== Proteins of Methylomicrobium alcaliphilum 20Z grown on methanol [1-512 of 2048] ==

Methylomicrobium alcaliphilum 20Z is a haloalkaliphilic gammaproteobacterial methanotroph that oxidises methane to methanol with particulate methane monooxygenase, then methanol to formaldehyde with methanol dehydrogenase, and assimilates formaldehyde through the ribulose monophosphate pathway. Here cultures were grown with methanol as the carbon source and whole-cell proteins were identified and counted by tandem mass spectrometry.

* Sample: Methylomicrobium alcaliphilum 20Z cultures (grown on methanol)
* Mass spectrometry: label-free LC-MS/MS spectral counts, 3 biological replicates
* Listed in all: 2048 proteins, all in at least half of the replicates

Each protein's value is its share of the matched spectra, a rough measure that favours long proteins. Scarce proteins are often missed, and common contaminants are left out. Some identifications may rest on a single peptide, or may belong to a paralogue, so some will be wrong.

gene or accession	description	abundance (ppm)
CCE22665.1	protein of unknown function	95000
CCE25111.1	Methanol dehydrogenase, large subunit	15000
CCE25691.1	conserved exported protein of unknown function	15000
CCE25607.1	Transketolase	13000
CCE23308.1	Metal-binding protein smbP (modular protein)	13000
CCE25030.1	Elongation factor Tu-B (EF-Tu-B)	12000
WP_014147355.1	type I glutamate--ammonia ligase	11000
CCE22987.1	60 kDa chaperonin (Protein Cpn60) (groEL protein)	10000
CCE25604.1	Transaldolase	9700
CCE25116.1	MxaD-like protein, involved in methanol oxidation	6600
WP_014148358.1	molecular chaperone DnaK	6500
CCE25624.1	putative peroxiredoxin	6200
WP_014146844.1	ATP synthase subunit beta	6200
WP_014146892.1	competence protein ComEA, partial	6000
CCE24171.1	30S ribosomal subunit protein S1	5600
CCE22557.1	Transketolase domain protein	5200
CCE22243.1	conserved exported protein of unknown function	5000
CCE24497.1	Copper-repressible polypeptide	5000
CCE22281.1	exported protein of unknown function	4700
CCE25022.1	DNA-directed RNA polymerase subunit beta' (RNAP subunit beta') (Transcriptase subunit beta') (RNA polymerase subunit beta')	4600
WP_014147762.1	nitrite reductase large subunit	4400
CCE23879.1	conserved protein of unknown function	4200
WP_014150352.1	class II fructose-bisphosphate aldolase	4100
WP_014148183.1	pyruvate, phosphate dikinase	4000
WP_014149672.1	diaminobutyrate--2-oxoglutarate transaminase	3900
CCE25606.1	conserved exported protein of unknown function	3800
WP_014149626.1	elongation factor G	3700
CCE23524.1	PpiC-type peptidyl-prolyl cis-trans isomerase	3700
CCE25024.1	50S ribosomal subunit protein L7/L12	3700
CCE22138.1	Peptidase S41A, C-terminal protease	3700
CCE22214.1	particulate methane monooxygenase, B subunit	3600
WP_014149428.1	ATP-dependent chaperone ClpB	3600
WP_014147945.1	phosphopyruvate hydratase	3600
WP_014146842.1	ATP synthase subunit alpha	3600
CCE25026.1	50S ribosomal subunit protein L1	3300
CCE24518.1	D-xylulose 5-phosphate/D-fructose 6-phosphate phosphoketolase	3300
CCE22505.1	conserved exported protein of unknown function	3200
CCE25595.1	putative oxidoreductase, thiamine diP-binding and 4Fe-4S cluster binding protein	3200
CCE25100.1	exported protein of unknown function	3100
WP_014149067.1	beta-ketoacyl-[acyl-carrier-protein] synthase I	3000
CCE23617.1	putative cytoplasmic protein,SciH	2900
CCE23522.1	phosphoenolpyruvate synthase (Pyruvate, water dikinase) (PEP synthase)	2900
CCE25023.1	DNA-directed RNA polymerase subunit beta (RNAP subunit beta) (Transcriptase subunit beta) (RNA polymerase subunit beta)	2900
CCE22544.1	Formaldehyde-activating enzyme	2700
WP_014149489.1	protease modulator HflK	2700
CCE23568.1	Tungsten-containing NAD-dependent formate dehydrogenase, alpha subunit	2600
CCE25187.1	FimV N-terminal domain protein	2600
WP_014150366.1	thiol reductase thioredoxin	2600
CCE24109.1	formaldehyde-activating enzyme	2600
CCE25653.1	Pentose-5-phosphate 3-epimerase	2600
CCE25618.1	transcription termination factor (ATP-dependent helicase rho)	2600
CCE24987.1	Superoxide dismutase	2600
CCE25107.1	protein MxaR involved in methanol oxidation	2500
WP_014149507.1	type I glyceraldehyde-3-phosphate dehydrogenase	2500
CCE22526.1	exported protein of unknown function	2400
WP_014147432.1	polyribonucleotide nucleotidyltransferase	2400
CCE22130.1	Glycogen phosphorylase	2400
WP_014149825.1	molecular chaperone HtpG	2400
CCE22627.1	Translation initiation factor IF-2	2400
WP_014148391.1	(Fe-S)-cluster assembly protein	2400
CCE22129.1	Preprotein translocase subunit SecA	2300
WP_014149939.1	pyridine nucleotide-disulfide oxidoreductase	2300
WP_014147844.1	pyruvate dehydrogenase (acetyl-transferring), homodimeric type	2300
CCE25117.1	conserved protein of unknown function	2300
CCE24538.1	Methyl-accepting chemotaxis sensory transducer with Pas/Pac sensor	2300
CCE23665.1	conserved exported protein of unknown function	2200
CCE22911.1	Phosphoglucomutase	2200
WP_014147109.1	peptidoglycan-binding protein	2100
WP_014148200.1	hypothetical protein	2100
CCE25163.1	Glycogen synthase 2 (modular protein)	2100
CCE24634.1	Glutamate synthase (NADPH)	2100
CCE24978.1	Ketol-acid reductoisomerase (Acetohydroxy-acid isomeroreductase) (Alpha-keto-beta-hydroxylacil reductoisomerase)	2100
WP_014148417.1	ClpV1 family T6SS ATPase	2100
CCE22389.1	conserved protein of unknown function	2100
WP_014148703.1	NADH:ubiquinone reductase (Na(+)-transporting) subunit C	2100
CCE24426.1	Glucose-1-phosphate uridylyltransferase	2000
WP_014148860.1	cysteine synthase A	2000
WP_014149916.1	glycogen-branching enzyme	2000
CCE21982.1	Ferritin Dps family protein	2000
CCE24883.1	Serine-glyoxylate aminotransferase	2000
CCE22661.1	protein of unknown function	2000
CCE22551.1	Nitrogen regulatory protein P-II 2	1900
CCE24746.1	pyruvate kinase II	1900
WP_014148411.1	type VI secretion protein EvpB	1900
WP_014149114.1	cytochrome-c peroxidase	1900
CCE25168.1	glucose-1-phosphate adenylyltransferase	1900
WP_014149454.1	aconitate hydratase B	1900
CCE22390.1	conserved protein of unknown function	1900
CCE24992.1	RNA polymerase, alpha subunit	1900
CCE23516.1	Hydroxylamine oxidoreductase	1900
CCE22536.1	ABC transporter, ATP-binding protein	1800
CCE22280.1	conserved exported protein of unknown function	1800
CCE23491.1	carbamoyl phosphate synthase, large subunit (Carbamoyl-phosphate synthetase ammonia chain)	1800
CCE24712.1	DNA-binding protein HU-beta (NS1) (HU-1)	1800
CCE23963.1	Tat pathway signal sequence domain protein	1800
CCE25207.1	phosphoglycerate kinase	1700
CCE25633.1	diaminobutyrate--2-oxoglutarate transaminase	1700
CCE24716.1	Trigger factor	1700
WP_014147990.1	hybrid sensor histidine kinase/response regulator	1700
CCE24605.1	Methyl-accepting chemotaxis sensory transducer	1700
CCE24103.1	Cation-transporting ATPase pma1	1700
CCE22819.1	DnaK-related protein	1700
CCE24332.1	conserved protein of unknown function	1700
CCE25001.1	50S ribosomal subunit protein L6	1700
WP_014147203.1	cytochrome c	1600
CCE23495.1	Cell division protease	1600
CCE24498.1		1600
WP_014149957.1	ATP-dependent protease ATP-binding subunit HslU	1600
CCE22913.1	putative lipoprotein	1600
CCE24010.1	conserved protein of unknown function	1600
CCE25280.1	cell division protease	1600
CCE25108.1	Methanol dehydrogenase, small subunit	1600
CCE24021.1	Oxaloacetate decarboxylase alpha chain	1600
WP_014147973.1	hypothetical protein	1600
WP_014149855.1	ribose 5-phosphate isomerase A	1600
WP_014150384.1	succinate-semialdehyde dehydrogenase	1500
CCE23569.1	Tungsten-containing NAD-dependent formate dehydrogenase, beta subunit	1500
WP_014149292.1	RNA polymerase-binding protein DksA	1500
WP_014149277.1	DNA recombination/repair protein RecA	1500
CCE23481.1	Dihydroxy-acid dehydratase (DAD) (2,3-dihydroxy acid hydrolyase)	1500
CCE23215.1	TonB-dependent receptor protein	1500
WP_014147845.1	citrate (Si)-synthase	1500
CCE22666.1	protein of unknown function	1500
CCE25388.1	conserved exported protein of unknown function	1500
WP_014147133.1	cytochrome c	1400
WP_014146615.1	methionine adenosyltransferase	1400
CCE22553.1	Nitrogen regulatory protein P-II 2	1400
CCE23734.1	oligopeptidase A	1400
CCE22005.1	conserved exported protein of unknown function	1400
WP_014146840.1	F0F1 ATP synthase subunit B	1400
WP_014146616.1	adenosylhomocysteinase	1400
WP_014147178.1	valine--tRNA ligase	1400
CCE22271.1	Peptidase S1	1400
CCE24473.1	exported protein of unknown function	1400
WP_014146644.1	twitching motility protein PilT	1400
WP_014148113.1	phosphoglycerate mutase (2,3-diphosphoglycerate-independent)	1400
CCE25661.1	Cell division protease	1400
CCE23614.1	conserved membrane protein of unknown function	1400
CCE22345.1	Sigma(54) modulation protein	1400
CCE24247.1	D-xylulose 5-phosphate/D-fructose 6-phosphate phosphoketolase	1300
CCE24625.1	Ribosome recycling factor (Ribosome-releasing factor) (RRF)	1300
CCE25032.1	Ribose-phosphate pyrophosphokinase (RPPK) (Phosphoribosyl pyrophosphate synthetase) (P-Rib-PP synthetase) (PRPP synthetase)	1300
CCE24044.1	conserved protein of unknown function	1300
CCE24806.1	Putative peptidase M16	1300
CCE25019.1	Elongation factor G (EF-G)	1300
WP_014149865.1	cytochrome c(L), periplasmic	1300
CCE22825.1	Oxidoreductase domain protein	1300
CCE24632.1	Multicopper oxidase type 3	1300
CCE22084.1	UDP-glucose 6-dehydrogenase	1200
WP_014149642.1	CoA ester lyase	1200
WP_014149475.1	endopeptidase La	1200
CCE25198.1	Peptidylprolyl isomerase	1200
CCE23499.1	conserved protein of unknown function	1200
WP_014149785.1	transcription termination/antitermination protein NusG	1200
CCE24790.1	Outer membrane chaperone Skp (OmpH)	1200
CCE22284.1	conserved exported protein of unknown function	1200
WP_014146597.1	1-(5-phosphoribosyl)-5-((5-phosphoribosylamino)methylideneamino)imidazole-4-carboxamide isomerase	1200
WP_014147645.1	group 1 hemoglobin, partial	1200
CCE21827.1	Pilus retraction protein PilT	1200
CCE25232.1	protein of unknown function	1200
CCE25609.1	3-hexulose-6-phosphate synthase	1200
WP_014147834.1	type I-C CRISPR-associated protein Cas7/Csd2	1200
CCE22034.1	ATP synthase gamma chain (ATP synthase F1 sector gamma subunit)	1200
CCE24228.1	conserved protein of unknown function	1100
WP_014150368.1	Fe(2+)-trafficking protein	1100
CCE22454.1	50S ribosomal subunit protein L19	1100
CCE22007.1	conserved protein of unknown function	1100
CCE24331.1	Glycoside hydrolase family 57	1100
CCE22993.1	NAD-reducing hydrogenase hoxS subunit beta	1100
CCE22349.1	Septum site-determining protein MinD (Cell division inhibitor MinD)	1100
CCE23896.1	NAD-glutamate dehydrogenase	1100
CCE24993.1	30S ribosomal subunit protein S4	1100
WP_014149946.1	3-isopropylmalate dehydratase large subunit	1100
WP_014150361.1	dihydroxyacetone kinase subunit L	1100
WP_014148759.1	acetyl-CoA carboxylase biotin carboxyl carrier protein subunit	1100
CCE24782.1	Ribonuclease E (RNase E)	1100
WP_014149510.1	PAS sensor domain-containing protein	1100
CCE23100.1	Peptidase C14 caspase catalytic subunit p20	1100
WP_014149798.1	aspartyl/glutamyl-tRNA amidotransferase subunit B	1100
CCE22450.1	Signal recognition particle protein (Fifty-four homolog)	1100
CCE22278.1	conserved protein of unknown function	1100
CCE22316.1	Phage shock protein A (IM30), suppresses sigma54-dependent transcription	1100
CCE24821.1	CheA signal transduction histidine kinase	1000
CCE23061.1	NAD(P)-dependent methylene tetrahydromethanopterin dehydrogenase	1000
CCE24980.1	Acetolactate synthase large subunit (AHAS) (Acetohydroxy-acid synthase large subunit) (ALS)	1000
WP_014147534.1	Tol-Pal system beta propeller repeat protein TolB	1000
WP_014146752.1	paraslipin	1000
WP_014148760.1	acetyl-CoA carboxylase biotin carboxylase subunit	1000
CCE25341.1	putative Response regulator receiver modulated diguanylate cyclase/phosphodiesterase	1000
CCE24805.1	Putative peptidase M16	1000
CCE23520.1	putative transcriptional coactivator/pterin dehydratase	1000
CCE25063.1	conserved protein of unknown function	1000
CCE23052.1	6-phosphogluconate dehydratase	1000
CCE23190.1	3-isopropylmalate dehydrogenase	990
CCE24323.1	pyridine nucleotide transhydrogenase, alpha subunit	980
CCE23965.1	Nitrate ABC transporter, ATPase subunits C and D	980
CCE24138.1	conserved protein of unknown function	980
WP_014148376.1	Vi polysaccharide biosynthesis protein VipA/TviB	980
WP_014149713.1	succinate--CoA ligase subunit beta	970
WP_014149996.1	isoleucine--tRNA ligase	970
WP_014147893.1	ribonuclease R	960
CCE25530.1	aminopeptidase N (Alpha-aminoacylpeptide hydrolase)	960
CCE23266.1		960
CCE24710.1	PpiC-type peptidyl-prolyl cis-trans isomerase	960
CCE21858.1	conserved protein of unknown function	950
CCE22590.1	Translation initiation factor IF-3	940
WP_014148672.1	oxidoreductase molybdenum cofactor-binding subunit	940
CCE24511.1	alanyl-tRNA synthetase	930
WP_014147330.1	thioredoxin-disulfide reductase	920
WP_014149371.1	chemotaxis protein CheA	910
CCE24627.1	Elongation factor Ts (EF-Ts)	910
CCE24319.1	argininosuccinate synthase (citrulline-aspartate ligase)	910
CCE25192.1	Adenylate kinase (ATP-AMP transphosphorylase)	910
CCE23332.1	Copper-exporting P-type ATPase A	910
WP_014148380.1	amidotransferase 1, exosortase A system-associated	900
WP_014147060.1	tyrosine--tRNA ligase	900
CCE24271.1	adenylosuccinate lyase	890
CCE23377.1	conserved protein of unknown function	890
CCE25004.1	50S ribosomal subunit protein L5	890
WP_014147176.1	leucyl aminopeptidase	890
CCE24635.1	Sulfite reductase	880
WP_014146623.1	IMP dehydrogenase	880
CCE21841.1	conserved protein of unknown function	880
WP_014147967.1	acetyl-CoA carboxylase subunit beta	870
CCE24007.1	dTDP-glucose 4,6 dehydratase	870
WP_014148480.1	Fe-S cluster assembly protein SufD	870
WP_014147029.1	methionine synthase	870
WP_014148705.1	NADH:ubiquinone reductase (Na(+)-transporting) subunit A	870
CCE21708.1	DNA gyrase subunit B	860
WP_014148290.1	triose-phosphate isomerase	860
CCE23722.1	DNA mismatch repair protein MutS domain protein	860
CCE25294.1	conserved protein of unknown function	860
CCE23966.1	conserved exported protein of unknown function	860
WP_014150008.1	cell division protein FtsZ	860
CCE24628.1	30S ribosomal subunit protein S2	860
WP_014149488.1	protease modulator HflC	860
WP_014147210.1	glycine--tRNA ligase subunit beta	860
WP_014148677.1	polyphosphate--AMP phosphotransferase	860
CCE23619.1	conserved protein of unknown function	850
CCE24759.1	Hopanoid biosynthesis associated membrane protein HpnM	850
WP_014149486.1	adenylosuccinate synthase	850
CCE22441.1	Lateral flagellin	850
WP_014149943.1	aspartate-semialdehyde dehydrogenase	850
WP_014147187.1	heat-shock protein Hsp70	840
CCE22934.1	protein of unknown function	840
WP_014149820.1	leucine--tRNA ligase	840
CCE25013.1	50S ribosomal subunit protein L2	840
CCE22953.1	formyltransferase/hydrolase complex Fhc subunit A	840
CCE22331.1	Histidinol dehydrogenase (HDH)	840
CCE22359.1	conserved protein of unknown function	830
CCE25417.1	Protein Mrp homolog	820
WP_014148258.1	heat-shock protein Hsp20	820
WP_014148488.1	lysine--tRNA ligase	820
WP_014148451.1	lactoylglutathione lyase	820
CCE22582.1	Aspartate aminotransferase	810
CCE21730.1	putative cysteine peptidase	810
WP_014147747.1	2,3,4,5-tetrahydropyridine-2,6-dicarboxylate N-succinyltransferase	800
CCE21796.1	sigma D (sigma 70) factor of RNA polymerase	800
CCE25768.1	DNA methylase N-4/N-6 (plasmid)	800
CCE22309.1	Sucrose-phosphate synthase	790
CCE23345.1	protein of unknown function	780
CCE25020.1	30S ribosomal subunit protein S7	780
CCE24868.1	conserved exported protein of unknown function	780
CCE25649.1	Propeptide PepSY amd peptidase M4	780
CCE22242.1	Oxaloacetate decarboxylase alpha chain	780
CCE21873.1	Copper-exporting P-type ATPase A	770
CCE25338.1	putative Histidine kinase	770
CCE25156.1	peptidyl-prolyl cis-trans isomerase B (PPIase B) (rotamase B)	770
CCE22354.1	Toxic anion resistance family protein	770
CCE24535.1	Putative chemotaxis protein CheY	770
CCE24281.1	conserved exported protein of unknown function	770
CCE24741.1	argininosuccinate lyase	770
WP_014149380.1	VWA domain-containing protein	760
CCE24114.1	Conserved protein (Orf9) involved in biosynthesis of tetrahydromethanopterin	760
CCE25608.1	3-hexulose-6-phosphate isomerase	760
WP_014149295.1	sulfate adenylyltransferase small subunit	760
CCE25434.1	conserved protein of unknown function	760
CCE24697.1	Cold-shock DEAD box protein A homolog	750
WP_014148700.1	NADH:ubiquinone reductase (Na(+)-transporting) subunit F	750
CCE24976.1	2-isopropylmalate synthase (Alpha-isopropylmalate synthase) (Alpha-IPM synthetase)	750
CCE22352.1	Thiamine biosynthesis protein	750
CCE23348.1	30S ribosomal subunit protein S6	750
WP_014148707.1	aspartate--tRNA ligase	740
CCE23370.1	conserved membrane protein of unknown function	740
WP_014149802.1	rod shape-determining protein	740
WP_014147433.1	cytochrome c6	740
CCE23574.1	conserved exported protein of unknown function	730
CCE22470.1	Short-chain dehydrogenase/reductase SDR	730
CCE25549.1	conserved protein of unknown function	730
CCE24317.1	conserved exported protein of unknown function	730
WP_014150235.1	cytochrome-c peroxidase	730
WP_014147965.1	tryptophan synthase subunit beta	730
WP_014148727.1	cytochrome-c peroxidase	720
CCE25017.1	30S ribosomal subunit protein S10	720
WP_014147135.1	ubiquinol-cytochrome c reductase iron-sulfur subunit	720
WP_014149800.1	aspartyl/glutamyl-tRNA amidotransferase subunit A	720
WP_014150007.1	UDP-3-O-[3-hydroxymyristoyl] N-acetylglucosamine deacetylase	720
WP_014149290.1	peroxiredoxin	710
CCE25097.1	30S ribosomal protein S9	710
CCE23245.1	Conserved hypothetical protein	710
WP_014148365.1	quinoprotein dehydrogenase-associated SoxYZ-like carrier	700
WP_014147427.1	transcription termination/antitermination protein NusA	700
WP_014150457.1	membrane protein insertase YidC	700
CCE22257.1	ABC transporter ATP-binding protein Uup	700
CCE23064.1	Alcohol dehydrogenase zinc-binding domain protein	700
CCE24672.1	putative signal transduction protein with CBS domains	700
CCE24227.1	conserved protein of unknown function	700
CCE25533.1	Protease degQ	690
WP_014150410.1	epimerase	690
CCE25336.1	conserved exported protein of unknown function	690
CCE24178.1	DNA gyrase subunit A	690
WP_014150127.1	type I-E CRISPR-associated protein Cas7/Cse4/CasC	690
CCE25160.1	MxaJ-like protein	680
WP_014148996.1	transport-associated protein	680
CCE25525.1	protein of unknown function	680
CCE24578.1	exported protein of unknown function	680
WP_014147395.1	phenylalanine--tRNA ligase subunit beta	680
WP_014148503.1	beta-ketoacyl-[acyl-carrier-protein] synthase II	680
CCE24523.1	putative Hydroxyacylglutathione hydrolase	670
CCE22417.1	putative helicase	670
CCE24517.1	Oxidoreductase domain protein	670
CCE23464.1		670
CCE22856.1	Iron-containing alcohol dehydrogenase	670
WP_014146545.1	transcriptional regulator Crp	660
WP_014147843.1	dihydrolipoyllysine-residue acetyltransferase	660
CCE23144.1	formaldehyde activating enzyme homolog	660
CCE22312.1	putative amylosucrase, alpha-amylase	660
WP_014133091.1	transcriptional regulator	660
CCE23566.1	chaperone protein DnaJ, co-chaperone with DnaK	650
CCE25302.1	Propeptide, PepSY amd peptidase M4	650
CCE24499.1	polyphosphate kinase	650
CCE25159.1	putative dehydrogenase xoxF	650
CCE22832.1	Bacterioferritin	650
CCE23138.1	putative serine protease do-like	650
CCE22952.1	Formylmethanofuran dehydrogenase subunit B	640
CCE23349.1	30S ribosomal protein S18	640
CCE25167.1	Alpha-mannosidosis/Glycoside hydrolase, family 57	640
CCE24165.1	conserved protein of unknown function	640
WP_014149836.1	phosphoribosylformylglycinamidine cyclo-ligase	640
CCE22996.1	NAD-reducing hydrogenase hoxS subunit alpha	640
WP_014149881.1	acetyl-CoA carboxylase carboxyltransferase subunit alpha	630
WP_014147390.1	threonine--tRNA ligase	630
CCE22146.1	conserved protein of unknown function	630
CCE24995.1	30S ribosomal subunit protein S13	630
WP_014148633.1	type I-C CRISPR-associated protein Cas7/Csd2	630
CCE22838.1	putative Peroxiredoxin	630
CCE25254.1	Cell division protein FtsA	630
WP_014146647.1	phosphoribosylaminoimidazolesuccinocarboxamide synthase	620
WP_014150421.1	glucose-6-phosphate dehydrogenase	620
CCE23351.1	50S ribosomal subunit protein L9	620
CCE22010.1	Aconitate hydratase (Citrate hydro-lyase) (Aconitase)	620
CCE22818.1	conserved protein of unknown function	620
CCE25499.1	NADP-dependent isocitrate dehydrogenase	620
CCE23005.1	membrane protein of unknown function	610
WP_014149294.1	acetyl-coenzyme A synthetase	610
CCE22567.1	Diguanylate cyclase/phosphodiesterase with PAS/PAC sensor(S)	610
CCE25035.1	Tetratricopeptide TPR_2 repeat protein	610
WP_014148767.1	bifunctional phosphoribosylaminoimidazolecarboxamide formyltransferase/inosine monophosphate cyclohydrolase	610
CCE25162.1	Alpha amylase family protein	610
CCE25010.1	30S ribosomal protein S3	600
CCE25279.1	protein of unknown function	600
CCE25104.1	putative MxaA protein involved in methanol oxidation	600
CCE22446.1	conserved protein of unknown function	600
WP_014148777.1	cytochrome c oxidase subunit II	600
CCE22662.1	conserved protein of unknown function	600
WP_014147134.1	cytochrome b	600
CCE24692.1	Isocitrate dehydrogenase, NAD-dependent	600
WP_014148690.1	1,4-alpha-glucan-branching protein	590
WP_014149039.1	ATP-dependent Clp protease ATP-binding subunit ClpA	590
CCE22036.1	ATP synthase epsilon chain (ATP synthase F1 sector epsilon subunit)	590
CCE22224.1	Cupin 2 conserved barrel domain protein	590
CCE24020.1	Biotin carboxylase (Acetyl-CoA carboxylase subunit A) (ACC)	590
CCE23584.1	Protein CapI	590
WP_014147943.1	CTP synthetase	590
CCE21834.1	Acetylglutamate kinase (NAG kinase) (AGK) (N-acetyl-L-glutamate 5-phosphotransferase)	580
CCE25011.1	50S ribosomal subunit protein L22	580
WP_014148404.1	phosphopeptide-binding protein	580
CCE25402.1	conserved exported protein of unknown function	580
CCE22168.1	protein of unknown function	570
WP_014147765.1	cyanate hydratase	570
CCE22655.1	maltose alpha-D-glucosyltransferase (TreS-related)	570
WP_014147056.1	N-acetyl-gamma-glutamyl-phosphate reductase	570
CCE25299.1	Pentapeptide repeat protein	570
WP_014150379.1	biopolymer transporter MotA/TolQ/ExbB proton channel-related	570
WP_014147516.1	serine--tRNA ligase	570
CCE24897.1	uroporphyrinogen decarboxylase	570
CCE23960.1	putative Copper-exporting ATPase	560
CCE23373.1	conserved protein of unknown function	560
CCE22504.1	exported protein of unknown function	560
WP_014150411.1	methionine--tRNA ligase	560
WP_014149476.1	ATP-dependent Clp protease ATP-binding subunit ClpX	560
CCE22086.1	DNA polymerase I (POL I)	560
CCE23987.1	phosphoribosylglycinamide synthetase (GAR synthetase) (Phosphoribosylamine--glycine ligase) (Glycinamide ribonucleotide synthetase)	560
CCE24812.1	Peptidylprolyl isomerase	550
WP_014148061.1	2-oxoglutarate dehydrogenase subunit E1	550
CCE22577.1	conserved exported protein of unknown function	550
CCE22019.1	conserved protein of unknown function	550
WP_014150322.1	phosphogluconate dehydrogenase (NADP(+)-dependent, decarboxylating)	550
CCE24889.1	Formate-tetrahydrofolate ligase	550
CCE25140.1	Protein tldD homolog	550
CCE23523.1	conserved hypothetical protein	550
CCE24779.1	Putative peptidase S49	550
CCE22921.1	conserved protein of unknown function	550
CCE24069.1	Methyl-accepting chemotaxis protein	540
WP_046061216.1	ferredoxin	540
WP_014148506.1	malonyl CoA-acyl carrier protein transacylase	540
CCE25301.1	putative TonB-dependent receptor	540
WP_014146594.1	GTP-binding protein	530
CCE21833.1	Phosphoglucomutase/phosphomannomutase alpha/beta/alpha domain I	530
WP_014148324.1	gamma-glutamyl-phosphate reductase	530
CCE24738.1	conserved protein of unknown function	530
WP_014149108.1	branched chain amino acid aminotransferase	530
CCE21852.1	anthranilate synthase component I	530
CCE21837.1	Pyrroline-5-carboxylate reductase	520
CCE25404.1	conserved membrane protein of unknown function	520
CCE24903.1	Pilus assembly protein PilO	520
CCE23715.1	3-oxoacyl-[acyl-carrier-protein] synthase 3 (3-oxoacyl-[acyl-carrier-protein] synthase III) (Beta-ketoacyl-ACP synthase III) (KAS III)	520
WP_014149386.1	1-deoxy-D-xylulose-5-phosphate reductoisomerase	520
CCE23616.1	putative Type VI secretion-associated protein, ImpA family	520
CCE24118.1	Tryptophanyl-tRNA synthetase	520
CCE22186.1	Glycosyl hydrolase, family 57 (modular protein)	520
CCE23938.1	conserved protein of unknown function	520
CCE25086.1	DNA topoisomerase 1	520
CCE22017.1	putative acetyltransferase	510
CCE24255.1	Conserved hypothetical protein, putative stress response protein	510
CCE24127.1	Peptidase S16 lon domain protein	510
WP_014149300.1	chemotaxis protein CheA	510
CCE22016.1	conserved protein of unknown function	510
CCE22682.1	Chemotaxis protein	510
CCE23717.1	50S ribosomal subunit protein L32	510
CCE23871.1	conserved protein of unknown function	510
WP_014148848.1	two-component system response regulator	510
CCE24445.1	Inositol-1-monophosphatase (IMPase) (Inositol-1-phosphatase) (I-1-Pase)	510
WP_014149736.1	acetolactate synthase small subunit	500
CCE25190.1	3-isopropylmalate dehydratase small subunit (Isopropylmalate isomerase) (Alpha-IPM isomerase) (IPMI)	500
CCE22989.1	conserved protein of unknown function	500
WP_014146552.1	outer membrane protein OmpA	500
CCE25130.1	Delta-aminolevulinic acid dehydratase (Porphobilinogen synthase) (ALAD) (ALADH)	500
CCE22325.1	putative stringent starvation protein A	500
CCE25006.1	50S ribosomal subunit protein L14	500
WP_014148041.1	alanine transaminase	500
WP_014149381.1	hypothetical protein	500
CCE24901.1	Type IV pilus secretin PilQ	500
CCE22867.1	putative thiolase	490
CCE22002.1	Ribonucleoside-diphosphate reductase, adenosylcobalamin-dependent (modular protein)	490
WP_014146847.1	glutamine--fructose-6-phosphate aminotransferase	490
CCE25320.1	exported protein of unknown function	490
CCE23498.1	Preprotein translocase SecG subunit	490
CCE24063.1	Carbohydrate kinase	490
WP_014149910.1	cysteine--tRNA ligase	480
WP_014147969.1	sporulation domain-containing protein	480
WP_014149193.1	mannose-1-phosphate guanylyltransferase/mannose-6-phosphate isomerase	480
WP_014149118.1	cytochrome c biogenesis protein	480
CCE24999.1	30S ribosomal subunit protein S5	480
CCE22011.1	putative copper-exporting P-type ATPase B	480
CCE22395.1	Phosphorylase kinase alphabeta	480
CCE25015.1	50S ribosomal subunit protein L4	480
CCE24514.1	protein of unknown function	470
WP_014149014.1	catalase HPII	470
CCE22190.1	Nitrogen regulatory protein PII	470
CCE25594.1	electron transport complex protein RnfC	470
CCE21808.1	Glucose-6-phosphate isomerase (GPI) (Phosphoglucose isomerase) (PGI) (Phosphohexose isomerase) (PHI)	460
WP_014148283.1	carbamoyl-phosphate synthase small subunit	460
WP_046061406.1	succinyl-diaminopimelate desuccinylase	460
CCE24959.1	conserved protein of unknown function	460
CCE25470.1	conserved exported protein of unknown function	460
WP_014150323.1	glucose-6-phosphate dehydrogenase	460
CCE22820.1	putative chaperone heat-shock protein	460
CCE22658.1	Alkaline protease secretion ATP-binding protein AprD	460
WP_014148505.1	beta-ketoacyl-ACP reductase	460
CCE22620.1	PAS/PAC sensor signal transduction histidine kinase	460
CCE25005.1	50S ribosomal subunit protein L24	460
CCE24076.1	conserved protein of unknown function	460
WP_014149859.1	VWA domain-containing protein	450
CCE24023.1	Phosphate acetyltransferase	450
CCE21819.1	protein of unknown function	450
CCE25089.1	Peptidoglycan-binding lysin domain protein	450
WP_014148619.1	tRNA-specific adenosine deaminase	450
CCE21793.1	30S ribosomal subunit protein S21	450
CCE25352.1	Serine-aspartate repeat-containing protein F (fragment)	450
CCE25675.1	Thiol-disulfide isomerase and thioredoxin	450
WP_014147593.1	GNAT family N-acetyltransferase	450
WP_014149296.1	adenylyl-sulfate kinase	440
WP_014149640.1	succinate--CoA ligase subunit alpha	440
CCE23865.1	putative Phage tail tube protein gp19	440
WP_014148153.1	signaling protein	440
CCE25139.1	Protein pmbA (Protein tldE)	440
WP_014150360.1	dihydroxyacetone kinase subunit DhaK	440
CCE25528.1	conserved membrane protein of unknown function	440
WP_014148059.1	dihydrolipoyl dehydrogenase	440
WP_014149487.1	ATP phosphoribosyltransferase regulatory subunit	430
CCE23393.1	4-hydroxy-3-methylbut-2-en-1-yl diphosphate synthase (1-hydroxy-2-methyl-2-(E)-butenyl 4-diphosphate synthase)	430
CCE24137.1	8-amino-7-oxononanoate synthase	430
CCE25193.1	CBS domain containing membrane protein	430
CCE24755.1	Geranyltranstransferase (Farnesyl-diphosphate synthase) (FPP synthase)	430
CCE24735.1	conserved protein of unknown function	430
CCE24539.1	Chemotaxis protein CheW	430
CCE25002.1	30S ribosomal protein S8	420
WP_014146753.1	paraslipin	420
CCE24885.1	malate dehydrogenase	420
WP_014150159.1	alkene reductase	420
CCE25310.1	conserved protein of unknown function	420
CCE25062.1	Cobyrinic acid ac-diamide synthase	420
WP_014148479.1	ABC transporter ATP-binding protein	420
CCE23496.1	phosphoglucosamine mutase	420
CCE24709.1	Enoyl-[acyl-carrier-protein] reductase	420
WP_014147503.1	glycine dehydrogenase (aminomethyl-transferring)	420
CCE22659.1	Type I secretion membrane fusion protein	420
CCE24495.1	SMC domain protein	420
CCE23112.1	Polysaccharide export outer membrane protein	420
CCE24367.1	conserved protein of unknown function	420
CCE24881.1	malate thiokinase, large subunit	410

A single protein of unknown function stands far above all others. Methanol dehydrogenase large subunit and the MxaD-like protein are prominent, along with transketolase, transaldolase and formaldehyde-activating enzymes of formaldehyde handling and assimilation; methane monooxygenase subunit B is still detected on methanol.